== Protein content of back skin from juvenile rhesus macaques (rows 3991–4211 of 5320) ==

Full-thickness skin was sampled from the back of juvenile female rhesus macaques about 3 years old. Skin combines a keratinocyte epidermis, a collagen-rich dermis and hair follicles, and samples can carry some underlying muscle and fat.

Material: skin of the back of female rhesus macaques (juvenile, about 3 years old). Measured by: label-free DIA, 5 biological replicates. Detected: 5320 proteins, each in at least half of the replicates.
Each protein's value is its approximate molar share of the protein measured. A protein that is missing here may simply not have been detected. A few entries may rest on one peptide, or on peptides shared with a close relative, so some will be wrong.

- SORD Sorbitol dehydrogenase [F6XVN0]	6.3 ppm
- KIAA1217 KIAA1217 [A0A1D5QEK5]	6.3 ppm
- GPAM Glycerol-3-phosphate acyltransferase 1, mitochondrial [A0A1D5QEH3]	6.3 ppm, detected in 4 of 5
- GTF3C4 Ral transcription factor IIIC subunit 4 [F6YCQ3]	6.3 ppm, detected in 4 of 5
- EIF4E2 Eukaryotic translation initiation factor 4E type 2 [A0A1D5QT31]	6.3 ppm
- HNRNPLL Heteroous nuclear ribonucleoprotein L like [A0A1D5RFB5]	6.3 ppm
- MRPS31 Small ribosomal subunit protein mS31 [F7FX49]	6.3 ppm
- EGK_19207 NudC domain-containing protein 1 [G7MZY7]	6.3 ppm, detected in 4 of 5
- AGTRAP Angiotensin II receptor associated protein [A0A1D5REK8]	6.2 ppm, detected in 4 of 5
- COA1 Cytochrome c oxidase assembly factor 1 [F6RAG8]	6.2 ppm, detected in 4 of 5
- CDK12 Cyclin-dependent kinase 12 [H9F064]	6.2 ppm
- SLTM SAFB-like transcription modulator [A0A1D5QIK3]	6.2 ppm, detected in 3 of 5
- MGMT Methylated-DNA--protein-cysteine methyltransferase [F7B443]	6.2 ppm
- MAPKAPK2 non-specific serine/threonine protein kinase [A0A1D5QDZ0]	6.2 ppm, detected in 4 of 5
- FYCO1 FYVE and coiled-coil domain-containing protein 1 [H9FZR8]	6.2 ppm, detected in 4 of 5
- ACE Angiotensin-converting enzyme [A0A1D5R9B8]	6.2 ppm, detected in 4 of 5
- CUL1 Cullin 1 [F6UKV3]	6.2 ppm, detected in 4 of 5
- XPC p125 [A0A1D5Q7B2]	6.2 ppm
- A0A1D5R1H3	6.2 ppm
- DHX36 ATP-dependent DNA/RNA helicase DHX36 [F6U0V1]	6.2 ppm, detected in 4 of 5
- EGK_11359 E3 ubiquitin-protein ligase [F7G2R1]	6.2 ppm, detected in 4 of 5
- F7GS25	6.2 ppm, detected in 3 of 5
- HYPK Huntingtin interacting protein K [G7MX15]	6.2 ppm
- THOC1 THO complex subunit 1 [G7NKF9]	6.2 ppm, detected in 4 of 5
- A0A1D5Q0A6	6.1 ppm
- SLAIN2 SLAIN motif family member 2 [H9YXL5]	6.1 ppm
- SNX17 Sorting nexin-17 [A0A1D5QGK7]	6.1 ppm, detected in 3 of 5
- EGK_12111 Phosphoinositide 3-kinase regulatory subunit 4 [G7MJS7]	6.1 ppm
- A0A1D5R4E9	6.1 ppm
- NUDT12 NAD-capped RNA hydrolase NUDT12 [F7H9P5]	6.1 ppm
- EGK_09052 Cytosolic endo-beta-N-acetylglucosaminidase [G7NH12]	6.1 ppm
- SNX29 Sorting nexin 29 [F6SDQ2]	6.1 ppm
- NAE1 NEDD8-activating enzyme E1 regulatory subunit [F6RFF8]	6.1 ppm, detected in 3 of 5
- REXO2 Oligoribonuclease, mitochondrial [F6UYS2]	6.1 ppm
- A0A1D5QHZ2	6.1 ppm
- FN3K protein-ribulosamine 3-kinase [F6TWG7]	6.1 ppm, detected in 4 of 5
- EGK_05563 Prominin 2 [G7NAM5]	6.1 ppm, detected in 4 of 5
- NADK2 NAD kinase 2, mitochondrial [F6VVN6]	6.1 ppm
- PTPN12 Tyrosine-protein phosphatase non-receptor type 12 [H9FXT3]	6.1 ppm, detected in 4 of 5
- CHCHD5 Coiled-coil-helix-coiled-coil-helix domain containing 5 [H9G0N5]	6.1 ppm, detected in 4 of 5
- A0A1D5R0M4	6.1 ppm, detected in 4 of 5
- EGK_16655 DNA repair protein XRCC4 [G7MV75]	6.1 ppm
- ARHGEF10L Rho guanine nucleotide exchange factor 10-like protein [F7G3F1]	6.1 ppm, detected in 4 of 5
- TMLHE Trimethyllysine dioxygenase, mitochondrial [G7NSZ0]	6.1 ppm
- EGK_03648 Letm1 RBD domain-containing protein [G7N6Z7]	6.1 ppm, detected in 4 of 5
- HK2 Hexokinase-2 [F6Y855]	6.1 ppm
- A0A1D5Q901	6.1 ppm, detected in 4 of 5
- SBF1 SET binding factor 1 [F7EE40]	6.1 ppm
- F7C878	6 ppm
- F7HJH1 Ras-interacting protein 1	6 ppm
- BCAS3 BCAS3 microtubule associated cell migration factor [A0A1D5QBR4]	6 ppm, detected in 4 of 5
- NUP188 Nucleoporin NUP188 [F7HSL2]	6 ppm
- LOC100427524 Ficolin 2 [F7BQW1]	6 ppm
- TRAPPC5 Trafficking protein particle complex subunit 5 [G7NN93]	6 ppm, detected in 4 of 5
- TAF15 TATA-box binding protein associated factor 15 [A0A1D5Q2Q3]	6 ppm
- CADM3 Cell adhesion molecule 3 [G7ME45]	6 ppm
- LIMD1 LIM domain-containing protein 1 [F7G8E9]	6 ppm
- CFP Properdin [F7CGG5]	6 ppm
- SYNE3 Nesprin-3 [A0A1D5QJN6]	6 ppm
- C6 Complement component C6 [F7HG52]	6 ppm
- GRHL1 Grainyhead like transcription factor 1 [F6ZAV1]	6 ppm
- FBXL8 F-box/LRR-repeat protein 8 [F6WWI3]	6 ppm
- CNP 2',3'-cyclic-nucleotide 3'-phosphodiesterase [A0A1D5R6V1]	6 ppm
- F7GWL9	6 ppm
- MRPL19 Large ribosomal subunit protein bL19m [G7NAG1]	6 ppm
- A0A1D5RCS3	6 ppm, detected in 4 of 5
- A0A1D5RG09	6 ppm
- A0A1D5RB76	6 ppm, detected in 4 of 5
- EGK_18504 Serpin domain-containing protein [G7MW28]	6 ppm
- WARS2 Tryptophan--tRNA ligase, mitochondrial [G7MG05]	6 ppm
- ADGRE5 Adhesion G protein-coupled receptor E5 [F6TY05]	6 ppm, detected in 4 of 5
- A0A1D5QJC3	6 ppm
- PTRHD1 peptidyl-tRNA hydrolase [F7ACR1]	6 ppm
- EXOSC7 Exosome component 7 [F6T0A2]	6 ppm
- MRPL39 Large ribosomal subunit protein mL39 [F6WBD3]	6 ppm, detected in 4 of 5
- EGK_19405 Nucleolar GTP-binding protein 1 [G7N1H1]	6 ppm
- A0A1D5QCN4	6 ppm, detected in 3 of 5
- FZD2 Frizzled-2 [F7GPB5]	6 ppm, detected in 3 of 5
- A0A1D5QGA5	6 ppm
- PPP1R1A Protein phosphatase 1 regulatory subunit 1A [F7H8B4]	5.9 ppm, detected in 3 of 5
- ASCC2 Activating signal cointegrator 1 complex subunit 2 [F6T1E8]	5.9 ppm
- A0A1D5QRG4	5.9 ppm
- CHID1 Chitinase domain-containing protein 1 [A0A1D5QC79]	5.9 ppm
- SCOC Short coiled-coil protein [A0A1D5Q8D5]	5.9 ppm, detected in 4 of 5
- SCAF8 SR-related CTD associated factor 8 [A0A1D5RGI0]	5.9 ppm
- NDE1 NudE neurodevelopment protein 1 [A0A1D5QR93]	5.9 ppm
- F6R8C7	5.9 ppm
- CIC Protein capicua homolog [A0A1D5R6C9]	5.9 ppm, detected in 4 of 5
- RNF170 E3 ubiquitin-protein ligase RNF170 [G7MZ83]	5.9 ppm, detected in 4 of 5
- SYNPO2L Synaptopodin 2-like protein [F7F2D7]	5.9 ppm, detected in 3 of 5
- TRIM26 Tripartite motif-containing protein 26 [F7GW09]	5.9 ppm
- NBAS NBAS subunit of NRZ tethering complex [A0A1D5RIU4]	5.9 ppm, detected in 4 of 5
- SEH1L Nucleoporin SEH1 [H9ESR2]	5.9 ppm
- A0A1D5Q0Z0	5.9 ppm, detected in 3 of 5
- DRB1 MHC class II antigen [Q5WMG0]	5.9 ppm
- TMX2 Thioredoxin-related transmembrane protein 2 [A0A1D5Q7I0]	5.9 ppm, detected in 4 of 5
- MDC1 Mediator of DNA damage checkpoint 1 [A0A1D5QJF3]	5.9 ppm
- ABCF2 ATP binding cassette subfamily F member 2 [F7H1X2]	5.9 ppm
- CHMP4C Charged multivesicular body protein 4C [F7H7C4]	5.9 ppm, detected in 3 of 5
- CCDC97 Coiled-coil domain containing 97 [G7NLI9]	5.9 ppm, detected in 3 of 5
- LOC114674453 AAA+ ATPase domain-containing protein [F7G5J0]	5.9 ppm, detected in 4 of 5
- A0A1D5RFY4	5.9 ppm
- A0A1D5RJD8	5.9 ppm
- XDH Xanthine dehydrogenase/oxidase [F6ZX14]	5.9 ppm, detected in 4 of 5
- PRPS1 Ribose-phosphate pyrophosphokinase 1 [H9FX80]	5.9 ppm, detected in 4 of 5
- A0A1D5Q7S9	5.9 ppm
- IKBIP Inhibitor of nuclear factor kappa-B kinase-interacting protein isoform 2 [H9EXE5]	5.9 ppm, detected in 3 of 5
- FHIP1A FHF complex subunit HOOK interacting protein 1A [A0A1D5Q603]	5.9 ppm, detected in 4 of 5
- A0A1D5R4Z3	5.9 ppm, detected in 4 of 5
- NKIRAS2 NF-kappa-B inhibitor-interacting Ras-like protein 2 [F7BYD9]	5.8 ppm, detected in 4 of 5
- RPIA Ribose-5-phosphate isomerase [F7H8C8]	5.8 ppm
- CTR9 RNA polymerase-associated protein CTR9 homolog [G7NDX3]	5.8 ppm, detected in 4 of 5
- ABCA1 P-type phospholipid transporter [G7NEL5]	5.8 ppm, detected in 4 of 5
- PARP4 Poly [ADP-ribose] polymerase [A0A1D5R6M9]	5.8 ppm
- AKT1 RAC-alpha serine/threonine-protein kinase [F6RCU6]	5.8 ppm
- F6S1Z2	5.8 ppm, detected in 4 of 5
- MYO5A Unconventional myosin-Va [A0A1D5Q1J3]	5.8 ppm
- MEST Mesoderm specific transcript [F6YTW0]	5.8 ppm, detected in 4 of 5
- FBXO3 F-box only protein 3 [A0A1D5QSZ2]	5.8 ppm, detected in 4 of 5
- A0A1D5QM66	5.8 ppm
- TIMP3 Metalloproteinase inhibitor 3 [G1K371]	5.8 ppm
- A0A1D5QU76 Enolase-phosphatase 1	5.8 ppm
- ATG7 Ubiquitin-like modifier-activating enzyme ATG7 [F7ESQ7]	5.8 ppm
- R3HCC1 R3H domain and coiled-coil containing 1 [A0A1D5RCD5]	5.8 ppm
- EGK_08879 Platelet endothelial cell adhesion molecule [G7NJ95]	5.8 ppm
- PPM1B Protein phosphatase 1B [F6XPC8]	5.8 ppm
- F7DTM2	5.8 ppm
- L1CAM Neural cell adhesion molecule L1 [F7FEV5]	5.8 ppm
- TLE3 TLE family member 3, transcriptional corepressor [A0A1D5Q5C6]	5.8 ppm, detected in 4 of 5
- F6V4I5	5.8 ppm
- H9FPV3	5.8 ppm, detected in 4 of 5
- MRGPRF Mas-related G-protein coupled receptor member F [A0A1D5QFH2]	5.8 ppm, detected in 3 of 5
- ZNF22 Zinc finger protein 22 [F6VBL3]	5.7 ppm, detected in 4 of 5
- DPP9 dipeptidyl-peptidase IV [H9G1M0]	5.7 ppm
- SCFD2 Sec1 family domain containing 2 [A0A1D5R5I1]	5.7 ppm
- VASN Vasorin [I0FP13]	5.7 ppm, detected in 4 of 5
- CDC16 Cell division cycle 16 [F6SWK5]	5.7 ppm
- INTS1 Integrator complex subunit 1 [F7E4F3]	5.7 ppm, detected in 4 of 5
- CELSR2 Cadherin EGF LAG seven-pass G-type receptor 2 [F6SGH4]	5.7 ppm
- NENF Neudesin [F6UN10]	5.7 ppm
- ANAPC13 Anaphase-promoting complex subunit 13 [F7ENP2]	5.7 ppm, detected in 4 of 5
- A0A1D5QKA9	5.7 ppm, detected in 4 of 5
- CREB1 cAMP responsive element binding protein 1 [F6Z7F5]	5.7 ppm, detected in 4 of 5
- A0A1D5QS85	5.7 ppm, detected in 4 of 5
- MRPS22 Mitochondrial ribosomal protein S22 [A0A1D5QV35]	5.7 ppm
- TCAF1 TRPM8 channel associated factor 1 [F7DCA7]	5.7 ppm, detected in 4 of 5
- A0A1D5RAI8	5.7 ppm
- A0A1D5QWD2	5.7 ppm
- DHRS4 Dehydrogenase/reductase SDR family member 4 [H9F5A8]	5.7 ppm
- RPAP3 RNA polymerase II-associated protein 3 [F6QTD8]	5.7 ppm
- EGK_05436 Exocyst complex component [G7NAB4]	5.7 ppm
- EXPH5 Exophilin 5 [F6R301]	5.7 ppm
- TFCP2 Transcription factor CP2 [F7HLY3]	5.7 ppm
- PLCD4 Phosphoinositide phospholipase C [A0A1D5Q3D7]	5.7 ppm, detected in 3 of 5
- NBN Nibrin [F7GAU2]	5.7 ppm
- F7GEI0	5.6 ppm
- STON1 Stonin-1 [A0A1D5R6P6]	5.6 ppm, detected in 4 of 5
- F7CUI1	5.6 ppm
- EGK_03872 Protein phosphatase 1H [G7N7I6]	5.6 ppm, detected in 4 of 5
- CFAP99 Cilia and flagella associated protein 99 [A0A1D5RKR4]	5.6 ppm, detected in 3 of 5
- IKBKG NF-kappa-B essential modulator [F7GMH1]	5.6 ppm
- BACH1 BTB domain and CNC homolog 1 [F7ELK8]	5.6 ppm, detected in 3 of 5
- GDPD3 Lysophospholipase D GDPD3 [F6SYN2]	5.6 ppm
- A0A1D5QQD2	5.6 ppm
- DLX3 Distal-less homeobox 3 [F7HLW6]	5.6 ppm, detected in 4 of 5
- F7HF51	5.6 ppm
- TBC1D23 TBC1 domain family member 23 [F7GGM8]	5.6 ppm, detected in 4 of 5
- SCPEP1 Carboxypeptidase [H9F6X6]	5.6 ppm
- A0A1D5RFM4	5.6 ppm, detected in 4 of 5
- EGK_11230 C1q domain-containing protein [G7MK11]	5.6 ppm, detected in 4 of 5
- ATRN Attractin [F6X837]	5.6 ppm
- EEF2K Eukaryotic elongation factor 2 kinase [F7F8P2]	5.6 ppm, detected in 4 of 5
- COPS5 COP9 signalosome complex subunit 5 [F7H142]	5.6 ppm
- UEVLD UEV and lactate/malate dehyrogenase domains [A0A1D5QFP8]	5.6 ppm
- PLPP1 Phospholipid phosphatase 1 [F7GWM4]	5.6 ppm, detected in 4 of 5
- MAD2L1BP MAD2L1 binding protein [A0A1D5RHS7]	5.6 ppm, detected in 4 of 5
- NDUFA1 NADH dehydrogenase [ubiquinone] 1 alpha subcomplex subunit 1 [F6TJA3]	5.6 ppm
- TOMM22 Mitochondrial import receptor subunit TOM22 homolog [F6YG80]	5.6 ppm, detected in 3 of 5
- REEP6 Receptor expression-enhancing protein [I0FWF5]	5.6 ppm, detected in 4 of 5
- A0A1D5QAC7	5.6 ppm
- F7FVD5	5.6 ppm, detected in 4 of 5
- CYB5R2 NADH-cytochrome b5 reductase [F7ARE6]	5.5 ppm, detected in 4 of 5
- EGK_12122 Biotinidase [G7MJW2]	5.5 ppm, detected in 3 of 5
- UPF2 UPF2 regulator of nonsense mediated mRNA decay [F7HDY5]	5.5 ppm
- A0A1D5RDR2	5.5 ppm, detected in 4 of 5
- C8H8orf82 Chromosome 8 C8orf82 homolog [F6XB79]	5.5 ppm, detected in 4 of 5
- BAIAP2L1 BAR/IMD domain-containing adapter protein 2-like 1 [F6Z5I7]	5.5 ppm, detected in 4 of 5
- RTL10 G protein subunit beta 1 like [G7N393]	5.5 ppm
- F7CH76	5.5 ppm
- AASS Alpha-aminoadipic semialdehyde synthase, mitochondrial [G7MM77]	5.5 ppm, detected in 4 of 5
- F7GRE0	5.5 ppm
- F7HMG3	5.5 ppm, detected in 4 of 5
- A0A1D5R4B0	5.5 ppm, detected in 3 of 5
- EGK_04544 Peptidyl-prolyl cis-trans isomerase [G7N8C0]	5.5 ppm, detected in 3 of 5
- F7EVE2	5.5 ppm, detected in 4 of 5
- WDR11 WD repeat-containing protein 11 [F7ELQ5]	5.5 ppm
- COG2 Conserved oligomeric Golgi complex subunit 2 [F6TLS1]	5.5 ppm
- F7FKQ9	5.5 ppm, detected in 4 of 5
- SNX33 Sorting nexin [F7GL08]	5.5 ppm, detected in 3 of 5
- LIPT2 Octanoyl-[acyl-carrier-protein]:protein N-octanoyltransferase LIPT2, mitochondrial [F6XJJ8]	5.5 ppm, detected in 4 of 5
- NIPBL Nipped-B protein [F6XIX1]	5.5 ppm
- A0A1D5QES4	5.5 ppm, detected in 4 of 5
- A0A1D5QW74	5.5 ppm, detected in 3 of 5
- IGF2BP2 Insulin-like growth factor 2 mRNA-binding protein 2 [F7F9A6]	5.5 ppm
- TPPP Tubulin polymerization-promoting protein [F6YD17]	5.5 ppm
- PI4K2A Phosphatidylinositol 4-kinase type 2 [A0A1D5QJT5]	5.5 ppm
- DOCK1 Dedicator of cytokinesis 1 [F6YN59]	5.4 ppm
- QRICH1 Glutamine rich 1 [H9FW80]	5.4 ppm
- G7N8I5	5.4 ppm, detected in 4 of 5
- F6QXH9	5.4 ppm, detected in 3 of 5
- CIAO3 Cytosolic iron-sulfur assembly component 3 [F7HDS4]	5.4 ppm, detected in 4 of 5
- COPZ2 Coatomer subunit zeta [F6T427]	5.4 ppm
- CTTNBP2NL CTTNBP2 N-terminal like [F7HER6]	5.4 ppm
- NELFE Negative elongation factor E [F6YEH9]	5.4 ppm, detected in 4 of 5
- MAP3K5 mitogen-activated protein kinase kinase kinase [F7G2W1]	5.4 ppm, detected in 4 of 5
- ASMTL N-acetylserotonin O-methyltransferase-like protein isoform 1 [H9G169]	5.4 ppm
- ABAT 4-aminobutyrate aminotransferase [A0A1D5QSB1]	5.4 ppm, detected in 3 of 5
- EGK_19449 Enoyl-CoA hydratase domain-containing protein 3, mitochondrial [G7N1K5]	5.4 ppm, detected in 4 of 5
- BCL10 B-cell lymphoma/leukemia 10 [F6TY58]	5.4 ppm
- EGK_08372 Cytokine receptor-like factor 3 [G7NGT8]	5.4 ppm, detected in 4 of 5
- STK38L non-specific serine/threonine protein kinase [F7E684]	5.4 ppm